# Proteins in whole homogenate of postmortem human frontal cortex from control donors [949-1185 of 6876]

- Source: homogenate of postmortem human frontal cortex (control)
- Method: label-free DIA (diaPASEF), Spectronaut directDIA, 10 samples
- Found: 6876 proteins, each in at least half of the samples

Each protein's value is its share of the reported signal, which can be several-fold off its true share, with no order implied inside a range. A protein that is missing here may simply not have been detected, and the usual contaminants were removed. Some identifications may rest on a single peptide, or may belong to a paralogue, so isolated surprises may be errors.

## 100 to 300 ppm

| gene | protein name |
| --- | --- |
| ABLIM1 | Actin-binding LIM protein 1 |
| ABLIM2 | Actin-binding LIM protein 2 |
| ACBD7 | Acyl-CoA-binding domain-containing protein 7 |
| ACP1 | Low molecular weight phosphotyrosine protein phosphatase |
| ACTR1B | Beta-centractin |
| ADO | 2-aminoethanethiol dioxygenase |
| AKR1C1 | Aldo-keto reductase family 1 member C1 |
| ALAD | Delta-aminolevulinic acid dehydratase |
| AMPD2 | AMP deaminase 2 |
| ANXA1 | Annexin A1 |
| ANXA4 | Annexin A4 |
| AP1G1 | AP-1 complex subunit gamma-1 |
| AP1S1 | AP-1 complex subunit sigma-1A |
| AP3D1 | AP-3 complex subunit delta-1 |
| AP3M2 | AP-3 complex subunit mu-2 |
| ARL6IP5 | PRA1 family protein 3 |
| ARL8B | ADP-ribosylation factor-like protein 8B |
| ARPC5 | Actin-related protein 2/3 complex subunit 5 |
| ATCAY | Caytaxin |
| ATP2A2 | Sarcoplasmic/endoplasmic reticulum calcium ATPase 2 |
| ATP5IF1 | ATPase inhibitor, mitochondrial |
| BCAP31 | B-cell receptor-associated protein 31 |
| BLMH | Bleomycin hydrolase |
| CACNA2D1 | Voltage-dependent calcium channel subunit alpha-2/delta-1 |
| CALD1 | Caldesmon |
| CAMK2G | Calcium/calmodulin-dependent protein kinase type II subunit gamma |
| CAPNS1 | Calpain small subunit 1 |
| CAT | Catalase |
| CBS | Cystathionine beta-synthase |
| CDH13 | Cadherin-13 |
| CHCHD6 | MICOS complex subunit MIC25 |
| CHL1 | Neural cell adhesion molecule L1-like protein |
| CHMP4B | Charged multivesicular body protein 4b |
| CHORDC1 | Cysteine and histidine-rich domain-containing protein 1 |
| CIRBP | Cold-inducible RNA-binding protein |
| CMPK1 | UMP-CMP kinase |
| CNK3/IPCEF1 | CNK3/IPCEF1 fusion protein |
| CNTNAP4 | Contactin-associated protein-like 4 |
| CRKL | Crk-like protein |
| CSNK2A1 | Casein kinase II subunit alpha |
| CSNK2A2 | Casein kinase II subunit alpha' |
| CTNNB1 | Catenin beta-1 |
| CUL5 | Cullin-5 |
| DBN1 | Drebrin |
| DCTN5 | Dynactin subunit 5 |
| DDB1 | DNA damage-binding protein 1 |
| DDX6 | Probable ATP-dependent RNA helicase DDX6 |
| DEFA1 | Neutrophil defensin 1 |
| DIAPH2 | Protein diaphanous homolog 2 |
| DPP6 | A-type potassium channel modulatory protein DPP6 |
| DSG2 | Desmoglein-2 |
| DYNC1I2 | Cytoplasmic dynein 1 intermediate chain 2 |
| EEF1B2 | Elongation factor 1-beta |
| EIF1AX | Eukaryotic translation initiation factor 1A, X-chromosomal |
| EIF2S1 | Eukaryotic translation initiation factor 2 subunit 1 |
| EIF4A3 | Eukaryotic initiation factor 4A-III |
| EIF4E | Eukaryotic translation initiation factor 4E |
| ELAVL2 | ELAV-like protein 2 |
| ENOPH1 | Enolase-phosphatase E1 |
| EPRS1 | Bifunctional glutamate/proline--tRNA ligase |
| ERC2 | ERC protein 2 |
| ERI3 | ERI1 exoribonuclease 3 |
| FARSA | Phenylalanine--tRNA ligase alpha subunit |
| FDXR | NADPH:adrenodoxin oxidoreductase, mitochondrial |
| FECH | Ferrochelatase, mitochondrial |
| FERMT2 | Fermitin family homolog 2 |
| FGF12 | Fibroblast growth factor 12 |
| FIS1 | Mitochondrial fission 1 protein |
| FKBP1B | Peptidyl-prolyl cis-trans isomerase FKBP1B |
| FTL | Ferritin light chain |
| GABARAPL1 | Gamma-aminobutyric acid receptor-associated protein-like 1 |
| GAD2 | Glutamate decarboxylase 2 |
| GET3 | ATPase GET3 |
| GLS | Glutaminase kidney isoform, mitochondrial |
| GNB4 | Guanine nucleotide-binding protein subunit beta-4 |
| GNL1 | Guanine nucleotide-binding protein-like 1 |
| GPD1 | Glycerol-3-phosphate dehydrogenase [NAD(+)], cytoplasmic |
| GPX7 | Glutathione peroxidase 7 |
| GRK2 | Beta-adrenergic receptor kinase 1 |
| GSK3A | Glycogen synthase kinase-3 alpha |
| GSK3B | Glycogen synthase kinase-3 beta |
| H1-10 | Histone H1.10 |
| HEBP1 | Heme-binding protein 1 |
| HKDC1 | Hexokinase HKDC1 |
| HNRNPH2 | Heterogeneous nuclear ribonucleoprotein H2 |
| HNRNPU | Heterogeneous nuclear ribonucleoprotein U |
| HPCAL1 | Hippocalcin-like protein 1 |
| HPCAL4 | Hippocalcin-like protein 4 |
| HSD17B4 | Peroxisomal multifunctional enzyme type 2 |
| IDH1 | Isocitrate dehydrogenase [NADP] cytoplasmic |
| IGHV3-7 | Immunoglobulin heavy variable 3-7 |
| ILF2 | Interleukin enhancer-binding factor 2 |
| IPO13 | Importin-13 |
| IPO5 | Importin-5 |
| ISCU | Iron-sulfur cluster assembly enzyme ISCU |
| IVD | Isovaleryl-CoA dehydrogenase, mitochondrial |
| KCNAB2 | Voltage-gated potassium channel subunit beta-2 |
| KCTD16 | BTB/POZ domain-containing protein KCTD16 |
| KGD4 | Alpha-ketoglutarate dehydrogenase component 4 |
| KIDINS220 | Kinase D-interacting substrate of 220 kDa |
| KLC1 | Kinesin light chain 1 |
| KLC4 | Kinesin light chain 4 |
| KXD1 | KxDL motif-containing protein 1 |
| LAP3 | Cytosol aminopeptidase |
| LIN7C | Protein lin-7 homolog C |
| LMNB2 | Lamin-B2 |
| LRRC4 | Leucine-rich repeat-containing protein 4 |
| LSM6 | U6 snRNA-associated Sm-like protein LSm6 |
| LYNX1 | Ly-6/neurotoxin-like protein 1 |
| MACROD1 | ADP-ribose glycohydrolase MACROD1 |
| MAL2 | Protein MAL2 |
| MAOB | Amine oxidase [flavin-containing] B |
| MECR | Enoyl-[acyl-carrier-protein] reductase, mitochondrial |
| MLF2 | Myeloid leukemia factor 2 |
| MPP2 | MAGUK p55 subfamily member 2 |
| MRAS | Ras-related protein M-Ras |
| MRPS28 | Small ribosomal subunit protein bS1m |
| MTCL1 | Microtubule cross-linking factor 1 |
| MTHFD1 | C-1-tetrahydrofolate synthase, cytoplasmic |
| MVD | Diphosphomevalonate decarboxylase |
| MYL6B | Myosin light chain 6B |
| N4BP2 | NEDD4-binding protein 2 |
| N4BP3 | NEDD4-binding protein 3 |
| NADK2 | NAD kinase 2, mitochondrial |
| NANS | N-acetylneuraminate-9-phosphate synthase |
| NDUFA5 | NADH dehydrogenase [ubiquinone] 1 alpha subcomplex subunit 5 |
| NDUFA6 | NADH dehydrogenase [ubiquinone] 1 alpha subcomplex subunit 6 |
| NDUFS8 | NADH dehydrogenase [ubiquinone] iron-sulfur protein 8, mitochondrial |
| NIF3L1 | NIF3-like protein 1 |
| NIT1 | Deaminated glutathione amidase |
| NRIP1 | Nuclear receptor-interacting protein 1 |
| NT5DC3 | 5'-nucleotidase domain-containing protein 3 |
| NUTF2 | Nuclear transport factor 2 |
| OAT | Ornithine aminotransferase, mitochondrial |
| OGDHL | 2-oxoglutarate dehydrogenase-like, mitochondrial |
| OSBPL1A | Oxysterol-binding protein-related protein 1 |
| P4HB | Protein disulfide-isomerase |
| PABPC4 | Polyadenylate-binding protein 4 |
| PAFAH1B3 | Platelet-activating factor acetylhydrolase IB subunit alpha1 |
| PCCA | Propionyl-CoA carboxylase alpha chain, mitochondrial |
| PCLO | Protein piccolo |
| PDAP1 | 28 kDa heat- and acid-stable phosphoprotein |
| PDE1A | Dual specificity calcium/calmodulin-dependent 3',5'-cyclic nucleotide phosphodiesterase 1A |
| PDIA4 | Protein disulfide-isomerase A4 |
| PDXK | Pyridoxal kinase |
| PEF1 | Peflin |
| PFDN1 | Prefoldin subunit 1 |
| PFKFB2 | 6-phosphofructo-2-kinase/fructose-2,6-bisphosphatase 2 |
| PFKL | ATP-dependent 6-phosphofructokinase, liver type |
| PGP | Glycerol-3-phosphate phosphatase |
| PHB2 | Prohibitin-2 |
| PHF24 | PHD finger protein 24 |
| PIP4K2C | Phosphatidylinositol 5-phosphate 4-kinase type-2 gamma |
| PITHD1 | PITH domain-containing protein 1 |
| PITPNA | Phosphatidylinositol transfer protein alpha isoform |
| PITPNB | Phosphatidylinositol transfer protein beta isoform |
| PKLR | Pyruvate kinase PKLR |
| PMP2 | Myelin P2 protein |
| PPID | Peptidyl-prolyl cis-trans isomerase D |
| PPP1CC | Serine/threonine-protein phosphatase PP1-gamma catalytic subunit |
| PPP1R7 | Protein phosphatase 1 regulatory subunit 7 |
| PPP2R5E | Serine/threonine-protein phosphatase 2A 56 kDa regulatory subunit epsilon isoform |
| PPP3CB | Serine/threonine-protein phosphatase 2B catalytic subunit beta isoform |
| PRAF2 | PRA1 family protein 2 |
| PRKAR2A | cAMP-dependent protein kinase type II-alpha regulatory subunit |
| PRKCG | Protein kinase C gamma type |
| PRPSAP2 | Phosphoribosyl pyrophosphate synthase-associated protein 2 |
| PSIP1 | PC4 and SFRS1-interacting protein |
| PSMA3 | Proteasome subunit alpha type-3 |
| PSMB2 | Proteasome subunit beta type-2 |
| PSMB4 | Proteasome subunit beta type-4 |
| PSMD7 | 26S proteasome non-ATPase regulatory subunit 7 |
| PTGES2 | Prostaglandin E synthase 2 |
| PTGES3 | Prostaglandin E synthase 3 |
| PTMA | Prothymosin alpha |
| PURB | Transcriptional regulator protein Pur-beta |
| RAB21 | Ras-related protein Rab-21 |
| RAP2A | Ras-related protein Rap-2a |
| ROGDI | Protein rogdi homolog |
| RPL3 | Large ribosomal subunit protein uL3 |
| RPL32 | Large ribosomal subunit protein eL32 |
| RPL35 | Large ribosomal subunit protein uL29 |
| RPL35A | Large ribosomal subunit protein eL33 |
| RPL36A | Large ribosomal subunit protein eL42 |
| RPL4 | Large ribosomal subunit protein uL4 |
| RPS16 | Small ribosomal subunit protein uS9 |
| RPS17 | Small ribosomal subunit protein eS17 |
| RPS26 | Small ribosomal subunit protein eS26 |
| RPS27 | Small ribosomal subunit protein eS27 |
| RPS7 | Small ribosomal subunit protein eS7 |
| RSU1 | Ras suppressor protein 1 |
| S100A8 | Protein S100-A8 |
| SAR1A | Small COPII coat GTPase SAR1A |
| SCAI | Protein SCAI |
| SERBP1 | SERPINE1 mRNA-binding protein 1 |
| SH3BGRL2 | SH3 domain-binding glutamic acid-rich-like protein 2 |
| SH3GLB1 | Endophilin-B1 |
| SIRT5 | NAD-dependent protein deacylase sirtuin-5, mitochondrial |
| SNRNP70 | U1 small nuclear ribonucleoprotein 70 kDa |
| SNTA1 | Alpha-1-syntrophin |
| SNX1 | Sorting nexin-1 |
| SNX12 | Sorting nexin-12 |
| SNX5 | Sorting nexin-5 |
| SORD | Sorbitol dehydrogenase |
| SPTBN2 | Spectrin beta chain, non-erythrocytic 2 |
| SRM | Spermidine synthase |
| SRP14 | Signal recognition particle 14 kDa protein |
| SRSF11 | Serine/arginine-rich splicing factor 11 |
| STX12 | Syntaxin-12 |
| STXBP6 | Syntaxin-binding protein 6 |
| SYNGAP1 | Ras/Rap GTPase-activating protein SynGAP |
| SYT7 | Synaptotagmin-7 |
| TARS1 | Threonine--tRNA ligase 1, cytoplasmic |
| TIAL1 | Nucleolysin TIAR |
| TIMM44 | Mitochondrial import inner membrane translocase subunit TIM44 |
| TLN1 | Talin-1 |
| TOM1L2 | TOM1-like protein 2 |
| TPP1 | Tripeptidyl-peptidase 1 |
| TPRG1L | Tumor protein p63-regulated gene 1-like protein |
| TRA2B | Transformer-2 protein homolog beta |
| TRAP1 | Heat shock protein 75 kDa, mitochondrial |
| TUBA8 | Tubulin alpha-8 chain |
| TUFM | Elongation factor Tu, mitochondrial |
| TULP4 | Tubby-related protein 4 |
| TXNL1 | Thioredoxin-like protein 1 |
| UBE2D3 | Ubiquitin-conjugating enzyme E2 D3 |
| UBE2O | (E3-independent) E2 ubiquitin-conjugating enzyme |
| UFD1 | Ubiquitin recognition factor in ER-associated degradation protein 1 |
| VAT1L | Synaptic vesicle membrane protein VAT-1 homolog-like |
| VDAC1 | Non-selective voltage-gated ion channel VDAC1 |
| VDAC2 | Non-selective voltage-gated ion channel VDAC2 |
| VPS45 | Vacuolar protein sorting-associated protein 45 |
| WARS1 | Tryptophan--tRNA ligase, cytoplasmic |
| WASF1 | Actin-binding protein WASF1 |
| WDR44 | WD repeat-containing protein 44 |
| WIPF2 | WAS/WASL-interacting protein family member 2 |
| XPNPEP1 | Xaa-Pro aminopeptidase 1 |